# Sugar phosphate phosphatase (Dmel\CG11474), Drosophila melanogaster

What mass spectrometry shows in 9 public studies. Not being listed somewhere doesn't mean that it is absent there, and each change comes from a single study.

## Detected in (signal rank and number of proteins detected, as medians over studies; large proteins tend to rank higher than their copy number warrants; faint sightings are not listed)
  testis  rank 970 of 5700 (1 study)
  whole body  rank 1100 of 4300 (2 studies, 1100 to 1200)
  prepupa  rank 1600 of 6900 (1 study)
  head  rank 1400 of 5300 (3 studies, 1100 to 1600)
  larva  rank 2300 of 5100 (2 studies, 1900 to 2700)
  S2R+ cells  rank 2700 of 4200 (1 study)

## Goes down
  salm knockdown vs wild type [indirect flight muscles of adult Drosophila melanogaster]: 2-fold (n=2)

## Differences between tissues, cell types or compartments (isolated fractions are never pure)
  jump muscle vs flight muscle [Drosophila melanogaster]: 1.6-fold lower (n=2)